## Desmin (DES), Homo sapiens (entries 1 to 234 of 468)

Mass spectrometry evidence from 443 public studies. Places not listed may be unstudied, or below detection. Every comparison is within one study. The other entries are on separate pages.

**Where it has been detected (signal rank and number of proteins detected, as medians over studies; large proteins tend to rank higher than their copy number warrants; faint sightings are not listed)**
- myocardium  #5 of 2800 (1 study)
- left ventricle myocardium  #5 of 2700 (3 studies, 3 to 900)
- gastric tumor stroma  #4 of 1500 (1 study)
- interventricular septum  #8 of 5400 (1 study)
- appendix  #5 of 2000 (1 study)
- prostate  #6 of 2500 (5 studies, 2 to 2400)
- heart left ventricle  #9 of 3100 (5 studies, 3 to 64)
- colon submucosa/wall  #10 of 3000 (1 study)
- right atrial appendage  #14 of 3900 (1 study)
- left atrial appendage  #11 of 2200 (1 study)
- myoblasts (Homo sapiens with Zika virus)  #14 of 3300 (1 study)
- seminal vesicle  #11 of 1800 (1 study)
- uterosacral ligament  #8 of 870 (1 study)
- heart  #14 of 2400 (6 studies, 4 to 69)
- Hs 578T cells  #25 of 5500 (1 study)
- left ventricle  #24 of 5000 (5 studies, 8 to 80)
- right atrium  #25 of 5200 (2 studies, 20 to 30)
- RH36 cells  #23 of 4300 (1 study)
- left atrium  #26 of 5300 (1 study)
- colon  #30 of 3500 (10 studies, middle half 14 to 150)
- umbilical artery  #12 of 500 (1 study)
- menstrual blood-derived mesenchymal stem cells  #20 of 1300 (1 study)
- tumor  #46 of 6200 (1 study)
- femoral artery  #38 of 3600 (1 study)
- myoblasts  #35 of 2700 (2 studies, 16 to 54)
- soleus muscle  #48 of 4700 (2 studies, 29 to 67)
- myotubes  #36 of 2500 (3 studies, 4 to 43)
- Burkitt lymphoma tumor  #51 of 4900 (1 study)
- urinary bladder  #42 of 3100 (2 studies, 6 to 77)
- anus  #41 of 2600 (1 study)
- type 1 skeletal muscle fibers  #36 of 1900 (1 study)
- endometrium  #53 of 4000 (1 study)
- skeletal muscle fibers  #40 of 2200 (7 studies, 26 to 65)
- gastric tumor tissue  #34 of 1500 (1 study)
- stem cell-derived cardiomyocyte aggregates  #57 of 4000 (1 study)
- skeletal muscle  #42 of 2100 (17 studies, middle half 34 to 53)
- tonsil  #43 of 2200 (1 study)
- ovary  #44 of 2300 (1 study)
- type 2 skeletal muscle fibers  #42 of 1900 (1 study)
- muscle-tendon tissue  #53 of 3000 (1 study)
- intracranial artery  #20 of 420 (1 study)
- bile duct  #52 of 2800 (2 studies, 28 to 76)
- outer foreskin  #26 of 600 (1 study)
- duodenum  #40 of 1300 (2 studies, 21 to 58)
- Mast97 cells  #100 of 8700 (1 study)
- adrenal gland  #91 of 6300 (3 studies, 34 to 410)
- ileum  #82 of 3500 (1 study)
- mature scar  #54 of 1400 (1 study)
- dermis  #70 of 2300 (3 studies, 25 to 190)
- inner foreskin  #36 of 580 (1 study)
- medulla oblongata  #84 of 2900 (1 study)
- lung fibroblasts on scaffold  #31 of 390 (1 study)
- iris  #84 of 2800 (1 study)
- occipital cortex  #99 of 3800 (1 study)
- coronary artery  #48 of 880 (1 study)
- RD cells (Homo sapiens with Enterovirus A71)  #83 of 2600 (1 study)
- thyroid  #73 of 1900 (3 studies, 44 to 74)
- HSMM-C3 cells  #110 of 4100 (1 study)
- cardiac organoids  #130 of 5200 (2 studies, 100 to 160)
- rectal cancer  #140 of 4000 (1 study)
- oral squamous cell carcinoma tissue  #92 of 1700 (1 study)
- intestine  #110 of 2400 (2 studies, 84 to 140)
- colon mucosa  #140 of 3700 (4 studies, 8 to 310)
- iPSC-derived cardioids  #150 of 4600 (1 study)
- nasal mucosa  #110 of 2400 (2 studies)
- iPSC-derived cardiomyocytes  #180 of 6000 (5 studies, 26 to 790)
- fibroblastic foci  #110 of 2000 (2 studies, 34 to 190)
- placental villi  #140 of 3200 (1 study)
- SEM cells  #230 of 8100 (1 study)
- gastric tumor tissue immune cells  #100 of 1600 (1 study)
- oral squamous cell carcinoma  #180 of 4600 (1 study)
- skin  #150 of 2900 (11 studies, middle half 100 to 190)
- placenta  #110 of 1600 (3 studies, 85 to 240)
- iPSC-derived myoblasts  #220 of 5700 (1 study)
- temporal lobe  #180 of 3800 (1 study)
- lung  #170 of 2900 (10 studies, middle half 60 to 270)
- Caki-1 cells  #150 of 2200 (1 study)
- placental villi (Homo sapiens with Zika virus)  #180 of 3200 (1 study)
- melanoma  #250 of 6100 (2 studies, 68 to 430)
- thoracic aorta  #260 of 6800 (1 study)
- jejunal mucosa  #260 of 6400 (1 study)
- skeletal muscle interstitial fluid  #63 of 380 (1 study)
- parietal cortex  #200 of 3700 (1 study)
- mitral valve  #180 of 3000 (1 study)
- chorionic villi  #96 of 770 (1 study)
- terminal ileum  #140 of 1500 (1 study)
- tumor interstitial fluid  #180 of 2200 (1 study)
- testis  #250 of 3900 (2 studies, 220 to 270)
- colorectal tumor  #260 of 4000 (5 studies, 20 to 1300)
- distal colon  #160 of 1600 (1 study)
- skull bone marrow  #280 of 4300 (1 study)
- proximal colon  #170 of 1600 (1 study)
- TIG-3 cells  #340 of 6700 (1 study)
- MO3.13 cells  #180 of 1800 (4 studies, 59 to 820)
- esophagus  #310 of 4600 (4 studies, 260 to 380)
- chorionic villus  #120 of 680 (1 study)
- synovial membrane  #390 of 7000 (1 study)
- KCNR cells  #450 of 8700 (1 study)
- midbrain organoids  #390 of 6300 (1 study)
- ascending colon  #240 of 2300 (1 study)
- lymph node  #220 of 2000 (1 study)
- iPSC-derived skeletal muscle cells  #180 of 1200 (1 study)
- iPSC-derived astrocytes  #430 of 6800 (3 studies, 420 to 1900)
- skeletal muscle myotubes  #310 of 3400 (2 studies)
- vertebra  #410 of 5700 (1 study)
- lymph node perfusate  #210 of 1500 (1 study)
- MAST109 cells  #520 of 8700 (1 study)
- C-33 A cells  #200 of 1400 (1 study)
- frontal cortex  #420 of 5300 (2 studies, 220 to 630)
- skeletal muscle organoids  #180 of 920 (1 study)
- olfactory mucosa  #350 of 3300 (1 study)
- kidney tubulointerstitium  #500 of 6800 (1 study)
- pleura  #450 of 5500 (1 study)
- skin fibroblasts  #480 of 5700 (3 studies, 58 to 2500)
- fibroblasts (Homo sapiens with Murine respirovirus)  #550 of 7300 (1 study)
- occipital artery  #420 of 4200 (1 study)
- RD cells  #570 of 7700 (2 studies, 150 to 980)
- brain  #400 of 3800 (5 studies, 49 to 2400)
- colorectal adenoma  #470 of 5200 (2 studies, 160 to 780)
- fibroblasts  #540 of 6800 (3 studies, 62 to 1600)
- temporal artery  #430 of 4200 (1 study)
- pheochromocytoma cells  #400 of 3600 (1 study)
- subcutaneous adipose tissue  #480 of 4800 (2 studies, 290 to 670)
- skin mast cells  #380 of 2900 (1 study)
- jejunum  #90 of 160 (1 study)
- paraganglioma  #420 of 3500 (1 study)
- pelvis bone marrow  #540 of 5500 (1 study)
- lentoid bodies  #680 of 8700 (1 study)
- exocrine pancreas  #620 of 6700 (1 study)
- melanoma tumor  #390 of 2700 (1 study)
- myospheres  #390 of 2500 (1 study)
- adrenal medulla  #390 of 2400 (1 study)
- head and neck squamous cell carcinoma tumor  #780 of 9200 (1 study)
- glioblastoma  #680 of 6400 (3 studies, 120 to 920)
- iPSC-derived cardiac cells  #710 of 6800 (1 study)
- adipose tissue mast cells  #480 of 3000 (1 study)
- pancreatic tumor  #640 of 5100 (4 studies, 310 to 1700)
- infrarenal aorta  #430 of 2300 (1 study)
- thrombus  #440 of 2300 (1 study)
- cardiac microtissue  #520 of 3300 (1 study)
- sural nerve  #290 of 920 (1 study)
- cerebral arteries  #200 of 430 (1 study)
- lung tumor  #750 of 5700 (4 studies, 450 to 1500)
- glomeruli  #570 of 3100 (2 studies, 100 to 1000)
- RCC4 cells  #810 of 6300 (1 study)
- blastocyst  #770 of 5800 (1 study)
- pancreatic neuroendocrine neoplasm  #850 of 7000 (1 study)
- pelvis  #750 of 5400 (1 study)
- ovarian carcinoma  #700 of 4400 (1 study)
- skin tumor  #850 of 6500 (1 study)
- spleen  #610 of 3200 (1 study)
- outer annulus fibrosus  #420 of 1500 (1 study)
- hair shaft  #230 of 440 (1 study)
- vertebra bone marrow  #820 of 5400 (1 study)
- cancer-associated fibroblasts  #920 of 6700 (2 studies, 510 to 1300)
- lung alveoli  #470 of 1700 (1 study)
- aortic valve  #710 of 3800 (1 study)
- dermal interstitial fluid  #420 of 1300 (1 study)
- skull  #760 of 4200 (2 studies, 390 to 1100)
- pancreatic islets  #990 of 6900 (1 study)
- breast  #720 of 3600 (4 studies, 430 to 2200)
- meninges  #670 of 3100 (1 study)
- cerebellar cortex  #490 of 1500 (1 study)
- lung adenocarcinoma cells  #1100 of 7100 (2 studies, 370 to 1800)
- thyroid gland  #880 of 4100 (2 studies, 770 to 980)
- visceral adipose tissue  #670 of 2400 (2 studies, 87 to 1200)
- pancreatic stroma  #620 of 2000 (1 study)
- kidney  #780 of 3100 (8 studies, middle half 700 to 1600)
- fibroblasts (Homo sapiens with Human betaherpesvirus 5)  #1200 of 6900 (1 study)
- bone marrow mesenchymal stem cells  #920 of 4000 (1 study)
- substantia nigra  #1100 of 5200 (1 study)
- metastatic tumor  #680 of 2100 (1 study)
- SiHa cells  #570 of 1400 (1 study)
- NP/inner annulus fibrosus  #480 of 990 (1 study)
- IMR-90 cells  #1300 of 7500 (1 study)
- retinal pigment epithelium  #1300 of 7100 (1 study)
- nucleus pulposus  #450 of 830 (1 study)
- hCMEC/D3 cells  #890 of 3200 (1 study)
- teratoma  #930 of 3400 (1 study)
- cortex-derived Silk-Ovarioids  #400 of 580 (1 study)
- intestinal organoid monolayers  #1300 of 6300 (1 study)
- PANC-1 cells  #1200 of 5300 (3 studies, 74 to 1300)
- Huh7 xenograft tumor (Homo sapiens with Mus musculus)  #1100 of 4400 (1 study)
- iPSC-derived endothelial cells  #1400 of 6700 (1 study)
- articular cartilage  #1000 of 3800 (2 studies, 170 to 1900)
- metastatic pancreatic ductal adenocarcinoma tumor  #1500 of 7000 (1 study)
- mammary gland  #550 of 950 (1 study)
- HFFF-TERT fibroblasts (Homo sapiens with Human betaherpesvirus 5)  #1500 of 7000 (2 studies, 1400 to 1600)
- MRC-5 cells  #1100 of 3500 (1 study)
- cerebral organoids  #1000 of 3000 (4 studies, 440 to 1300)
- pancreas  #1500 of 6400 (2 studies, 990 to 2000)
- exocrine pancreas parenchyma  #970 of 2500 (1 study)
- inner annulus fibrosus  #610 of 970 (1 study)
- colon goblet cells  #1600 of 6800 (1 study)
- carotid atherosclerotic plaque  #1100 of 3000 (2 studies, 550 to 1700)
- breast tumor  #1600 of 5800 (2 studies, 1500 to 1700)
- colon organoids  #1900 of 7500 (1 study)
- right ventricle myocardium  #1100 of 2600 (1 study)
- epithelium overlying fibroblastic foci  #1100 of 2500 (1 study)
- iPSC-derived macrophages  #1700 of 5300 (1 study)
- trigeminal ganglion  #1100 of 2300 (1 study)
- intermediate monocytes  #1500 of 4100 (1 study)
- monocyte-derived macrophages  #1700 of 5500 (2 studies, 1200 to 2200)
- white matter  #1600 of 4700 (2 studies, 770 to 2500)
- intestinal organoid monolayers (Homo sapiens with microbial community)  #1900 of 6300 (1 study)
- carotid artery  #1100 of 2200 (1 study)
- surgical drain fluid  #1000 of 1700 (1 study)
- ovarian tumor  #2200 of 7300 (3 studies, 1100 to 3100)
- alveoli  #960 of 1400 (1 study)
- lung airway cells  #990 of 1500 (1 study)
- mural thrombus  #1100 of 1700 (1 study)
- hepatic stellate cells  #2100 of 6400 (1 study)
- astrocytes  #2000 of 5600 (1 study)
- mammary xenograft tumor (Homo sapiens with Mus musculus)  #2500 of 8300 (1 study)
- skin-derived mast cells  #1800 of 4100 (1 study)
- medulloblastoma  #2500 of 7700 (2 studies, 2100 to 2900)
- glomerulus  #1500 of 2700 (2 studies, 790 to 2200)
- amnion  #1300 of 2100 (1 study)
- adipose-derived stem cells  #1600 of 3100 (1 study)
- liver  #2000 of 4700 (13 studies, middle half 880 to 2200)
- mesenchymal stem cells  #2300 of 6300 (1 study)
- fibroblasts (Homo sapiens with human cytomegalovirus)  #2400 of 6600 (1 study)
- OV231 cells  #2500 of 7200 (1 study)
- honeycomb cyst airway  #1800 of 3500 (1 study)
- LM2 cells  #2700 of 7100 (1 study)
- kidney cortex  #2200 of 4600 (2 studies, 1600 to 2800)
- SW1463 cells  #2900 of 8600 (1 study)
- medulloblastoma tumor  #2900 of 8300 (1 study)
- renal proximal tubular epithelial cells (Homo sapiens with BK polyomavirus)  #2800 of 7500 (1 study)
- renal proximal tubular epithelial cells  #2900 of 7500 (1 study)
- T cells  #2100 of 4000 (1 study)
- HFFF-TERT fibroblasts (Homo sapiens with Vaccinia virus)  #2800 of 6900 (2 studies, 2500 to 3000)
- astrocytes (Homo sapiens with Human immunodeficiency virus 1 with Severe acute respiratory syndrome coronavirus 2)  #2500 of 5600 (1 study)
- Merkel cell carcinoma xenograft tumor (Homo sapiens with Mus musculus)  #3500 of 11000 (1 study)